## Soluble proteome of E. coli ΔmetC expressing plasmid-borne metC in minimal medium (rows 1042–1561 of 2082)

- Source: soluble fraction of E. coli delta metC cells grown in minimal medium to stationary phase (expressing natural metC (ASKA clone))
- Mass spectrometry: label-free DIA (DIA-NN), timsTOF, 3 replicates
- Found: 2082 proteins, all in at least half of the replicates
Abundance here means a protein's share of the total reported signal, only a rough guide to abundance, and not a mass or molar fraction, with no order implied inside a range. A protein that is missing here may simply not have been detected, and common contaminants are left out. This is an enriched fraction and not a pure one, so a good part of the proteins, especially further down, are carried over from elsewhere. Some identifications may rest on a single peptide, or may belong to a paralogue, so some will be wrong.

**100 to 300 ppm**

| gene | usual location |
| --- | --- |
| acs |  |
| bepA | periplasm |
| cobB | cytoplasm |
| cpdB | periplasm |
| fadA | cytoplasm |
| gloB |  |
| hpf |  |
| hslO | cytoplasm |
| livG |  |
| mmuM |  |
| msrB |  |
| mtfA | cytoplasm |
| nanQ | cytoplasm |
| pal | cell outer membrane |
| pepE | cytoplasm |
| ptrA | periplasm |
| queA | cytoplasm |
| rlmN | cytoplasm |
| rlpA | cell membrane |
| rluD | cytoplasm |
| secY | cell inner membrane |
| tsaC | cytoplasm |
| tus | cytoplasm |
| yaeR |  |
| ycfH |  |
| ycgL |  |
| yejA |  |
| yfbR | cytoplasm |
| yhiI |  |
| yjaG |  |
| ymdB |  |
| zapD | cytoplasm |

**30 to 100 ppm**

| gene name | usual location |
| --- | --- |
| aas | cell inner membrane |
| acrB | cell inner membrane |
| ade |  |
| agaR |  |
| agp | periplasm |
| alaA | cytoplasm |
| alr |  |
| alsB | periplasm |
| amiA | periplasm |
| amiB | periplasm |
| ampC | periplasm |
| ampD | cytoplasm |
| ampH | cell inner membrane |
| amyA | cytoplasm |
| apaH |  |
| aphA | periplasm |
| appA | periplasm |
| arcB | cell inner membrane |
| aroH |  |
| arsC |  |
| artP | cell inner membrane |
| aspA |  |
| atl |  |
| atpB | cell inner membrane |
| baeR | cytoplasm |
| bamB | cell outer membrane |
| bamC | cell outer membrane |
| bioD2 | cytoplasm |
| bioH | cytoplasm |
| bisC |  |
| btsR |  |
| btuB | cell outer membrane |
| btuR | cytoplasm |
| cbl |  |
| cbpA | cytoplasm and nucleoid |
| cdh | cell inner membrane |
| cheW | cytoplasm |
| clsA | cell inner membrane |
| cnu |  |
| coaE | cytoplasm |
| corA | cell inner membrane |
| cpdA |  |
| cpoB | periplasm |
| cra |  |
| creB | cytoplasm |
| csdE |  |
| csqR |  |
| cueR | cytoplasm |
| cusR | cytoplasm |
| cutA | cytoplasm |
| cycA | cell inner membrane |
| cydC | cell inner membrane |
| cydD | cell inner membrane |
| cysA | cell inner membrane |
| cysG |  |
| cytR |  |
| dacB | periplasm |
| dadA | cell inner membrane |
| dam |  |
| damX | cell inner membrane |
| dbpA | cytoplasm |
| dcd |  |
| deoR |  |
| dgcP |  |
| dgoR |  |
| dinI |  |
| dksA | cytoplasm |
| dnaA | cytoplasm and nucleoid |
| dnaC |  |
| dnaE | cytoplasm |
| dnaG |  |
| dnaX |  |
| dolP | cell outer membrane |
| dpiA | cytoplasm |
| dppC | cell inner membrane |
| dppD | cell inner membrane |
| dppF | cell inner membrane |
| dsbD | cell inner membrane |
| dsbG | periplasm |
| dsdA |  |
| dusA |  |
| dxs |  |
| edd |  |
| efeB | periplasm |
| entD | membrane |
| envC | periplasm |
| epd | cytoplasm |
| epmA |  |
| eptC | cell inner membrane |
| era | cytoplasm and cell inner membrane |
| erfK | periplasm |
| eutB | bacterial microcompartment |
| eutC | bacterial microcompartment |
| fadM |  |
| fadR | cytoplasm |
| fdhD | cytoplasm |
| fdhE | cytoplasm |
| fecB | periplasm |
| feoC |  |
| fepB | periplasm |
| fepC | cell inner membrane |
| fetA | cell inner membrane |
| fhuC | cell inner membrane |
| fic |  |
| fimH | fimbrium |
| folK |  |
| frdA | cell inner membrane |
| frdB | cell inner membrane |
| frlR |  |
| fruA | cell inner membrane |
| ftsE | cell inner membrane |
| ftsK | cell inner membrane |
| ftsN | cell inner membrane |
| ftsP | periplasm |
| fumC | cytoplasm |
| fumD |  |
| galR |  |
| galT |  |
| garR |  |
| gcvH |  |
| ggaR |  |
| ggt | periplasm |
| ghxP | cell inner membrane |
| glgA |  |
| glnD |  |
| glnG | cytoplasm |
| glpG | cell inner membrane |
| glpK |  |
| glpR |  |
| glrR | cytoplasm |
| glsA2 |  |
| gltL | cell inner membrane |
| gnsA |  |
| gntR |  |
| gppA |  |
| greB |  |
| gsiA | cell inner membrane |
| gsk |  |
| gss |  |
| gutQ |  |
| hcxA |  |
| hdeB | periplasm |
| hdfR |  |
| hemC |  |
| hemG | cell inner membrane |
| hemN | cytoplasm |
| hemX | cell inner membrane |
| hemY | cell inner membrane |
| hexR |  |
| hflD | cytoplasm and cell inner membrane |
| hflK | cell inner membrane |
| hipB |  |
| hisQ | cell inner membrane |
| hmp | cytoplasm |
| holC |  |
| holD |  |
| holE |  |
| hrpA |  |
| hscB |  |
| htpX | cell inner membrane |
| hybC | cell membrane |
| insL1/insL2/insL3 |  |
| iscA |  |
| iscR |  |
| iscX |  |
| ispD |  |
| ispE |  |
| ispF |  |
| ispH |  |
| katE | cytoplasm |
| kbl |  |
| kch | cell inner membrane |
| kduI |  |
| lasT |  |
| ldcA | cytoplasm |
| lepB | cell inner membrane |
| lexA |  |
| lipB | cytoplasm |
| lldD | cell inner membrane |
| lnt | cell inner membrane |
| lolA | periplasm |
| lolB | cell outer membrane |
| lolC | cell inner membrane |
| lolD | cell inner membrane |
| lpoA | cell outer membrane |
| lpoB | cell outer membrane |
| lpxC |  |
| lpxM | cell inner membrane |
| lrhA |  |
| lysP | cell inner membrane |
| malQ | cytoplasm |
| malY |  |
| malZ | cytoplasm |
| mazG |  |
| mdaB | cytoplasm |
| mdoB | cell inner membrane |
| mdoH | cell inner membrane |
| metR | cytoplasm |
| miaA |  |
| minC |  |
| mlaB | cytoplasm |
| mlaC | periplasm |
| mlaD | cell inner membrane |
| mlaF | cell inner membrane |
| mntR | cytoplasm |
| moaC |  |
| mobA | cytoplasm |
| modA | periplasm |
| mpaA | cytoplasm |
| mqo |  |
| mreC | cell inner membrane |
| mrr |  |
| msbA | cell inner membrane |
| mscL | cell inner membrane |
| msrP | periplasm |
| mtlA | cell inner membrane |
| mukE | cytoplasm and nucleoid |
| mukF | cytoplasm and nucleoid |
| murB | cytoplasm |
| murG | cell inner membrane |
| murI |  |
| murQ |  |
| mutS |  |
| nadK | cytoplasm |
| nagK |  |
| nanE |  |
| nanR |  |
| nanY |  |
| nfo |  |
| nnr |  |
| nrdF |  |
| nrdR |  |
| nsrR |  |
| nth |  |
| nudC |  |
| nudI |  |
| nudJ |  |
| nuoA | cell inner membrane |
| nuoE |  |
| nuoK | cell inner membrane |
| nupC | cell inner membrane |
| ogt | cytoplasm |
| ompC | cell outer membrane |
| ompX | cell outer membrane |
| oppB | cell inner membrane |
| osmC | cytoplasm |
| otsA |  |
| otsB |  |
| paaX |  |
| pabA |  |
| pabB |  |
| pabC |  |
| panZ |  |
| parE |  |
| pbpG | periplasm |
| pcm | cytoplasm |
| pcnB | cytoplasm and cell inner membrane |
| pdxA | cytoplasm |
| pdxI |  |
| pdxK |  |
| phoB | cytoplasm |
| plsC | cell inner membrane |
| pmrD |  |
| pncA |  |
| potA | cell inner membrane |
| potG | cell inner membrane |
| ppiA | periplasm |
| ppiC | cytoplasm |
| pptA | cytoplasm |
| pqqL |  |
| prfA | cytoplasm |
| priA |  |
| priB |  |
| prkB |  |
| prlF | cytoplasm |
| proP | cell inner membrane |
| proX | periplasm |
| pspF | cytoplasm |
| putA |  |
| puuR |  |
| pxpC |  |
| qorB |  |
| radA |  |
| radD |  |
| rarA |  |
| ravA | cytoplasm and cell inner membrane |
| rclA |  |
| rcsC | cell inner membrane |
| rcsD | cell inner membrane |
| recC |  |
| recG |  |
| recJ |  |
| relB |  |
| rep |  |
| rfaH |  |
| rffG |  |
| rffH |  |
| ribB | cell membrane |
| rimI | cytoplasm |
| rimJ | cytoplasm |
| rimP | cytoplasm |
| rlhA |  |
| rlmA |  |
| rlmD |  |
| rlmG | cytoplasm |
| rlmH | cytoplasm |
| rlmL | cytoplasm |
| rnhA | cytoplasm |
| rnt |  |
| rodZ | cell inner membrane |
| rpiR |  |
| rseA | cell inner membrane |
| rsmB | cytoplasm |
| rsmD |  |
| rsmE | cytoplasm |
| rsmG | cytoplasm |
| rspR |  |
| rsxG | cell inner membrane |
| ruvA | cytoplasm |
| sapA | periplasm |
| sbcB |  |
| sbmC | cytoplasm |
| sdiA |  |
| secD | cell inner membrane |
| seqA | cytoplasm |
| sfsA |  |
| slmA | cytoplasm and nucleoid |
| slt | periplasm |
| smpB | cytoplasm |
| smrA |  |
| smrB |  |
| sohB | cell inner membrane |
| spoT | cytoplasm |
| sppA | cell inner membrane |
| spy | periplasm |
| srlB | cytoplasm |
| sseB |  |
| sufA |  |
| sufE | cytoplasm |
| surE | cytoplasm |
| tam | cytoplasm |
| tcdA | membrane |
| tdcF |  |
| tdh | cytoplasm |
| tesA | periplasm |
| thiF |  |
| thiL |  |
| thiS |  |
| tmk |  |
| tolR | cell inner membrane |
| tonB | cell inner membrane |
| treA | periplasm |
| treR |  |
| trkA | cell inner membrane |
| trmH |  |
| trmL | cytoplasm |
| trmO |  |
| trpR | cytoplasm |
| truA |  |
| truB |  |
| truC |  |
| trxC | cytoplasm |
| tsaB | cytoplasm |
| tsaD | cytoplasm |
| tusA | cytoplasm |
| tusB | cytoplasm |
| tusE | cytoplasm |
| ubiC | cytoplasm |
| ubiF | cytoplasm |
| ubiH | cytoplasm |
| ubiI | cytoplasm |
| ubiJ | cytoplasm |
| ubiX |  |
| ucpA |  |
| ugpB | periplasm |
| uhpA | cytoplasm |
| ung | cytoplasm |
| uspC | cytoplasm |
| uvrB | cytoplasm |
| uvrD |  |
| uxuB |  |
| waaA | cell inner membrane |
| waaF |  |
| wbbK | cell inner membrane |
| wecB | cytoplasm |
| wecC |  |
| wecG |  |
| xseA | cytoplasm |
| xseB | cytoplasm |
| xylB |  |
| xynR |  |
| yacC |  |
| yadG |  |
| yaeP |  |
| yaeQ |  |
| yafC |  |
| yafD | cytoplasm |
| yafJ |  |
| yafV |  |
| yahJ |  |
| yaiI |  |
| yajO |  |
| ybbO |  |
| ybdF |  |
| ybdG | cell inner membrane |
| ybeL |  |
| ybhA |  |
| ybhC | cell outer membrane |
| ybhK | cytoplasm |
| ybiV |  |
| ybjD |  |
| ybjI |  |
| ybjL | cell membrane |
| ybjP | cell membrane |
| ybjS |  |
| ycaR |  |
| ycbB | membrane |
| ycbZ |  |
| yccS | cell inner membrane |
| yccX |  |
| yceM |  |
| ycgJ |  |
| ycgN |  |
| yciH |  |
| yciU |  |
| yciW |  |
| yciZ |  |
| ycjG |  |
| ycjW |  |
| ycjY |  |
| ydbH | cell inner membrane |
| ydgJ |  |
| ydiH |  |
| yebE | cell inner membrane |
| yebV |  |
| yebY |  |
| yecA |  |
| yedD | cell membrane |
| yedE | cell inner membrane |
| yedP | cytoplasm |
| yegD |  |
| yegS | cytoplasm |
| yegU |  |
| yehZ | periplasm |
| yeiE |  |
| yfcE |  |
| yfcF |  |
| yfcH |  |
| yfcL |  |
| yffS |  |
| yfgM | cell inner membrane |
| yfiH |  |
| yggN |  |
| ygiS | periplasm |
| yhaJ |  |
| yicH | cell inner membrane |
| yidB |  |
| yieP |  |
| yigB |  |
| yigI | cytoplasm |
| yihD |  |
| yihI |  |
| yihX |  |
| yiiQ |  |
| yjbQ |  |
| yjbR |  |
| yjdM |  |
| yjeJ |  |
| yjfP |  |
| yjjV |  |
| yjjX |  |
| ymcF |  |
| ymgD |  |
| ynjB |  |
| yojI | cell inner membrane |
| ypdB | cytoplasm |
| ypfH |  |
| yqaB |  |
| yqcA |  |
| yqgF | cytoplasm |
| yqhC |  |
| yqiA |  |
| yqjG |  |
| yqjI |  |
| ytfB | cell inner membrane |
| zapE | cytoplasm |
| znuC | cell inner membrane |
| zur |  |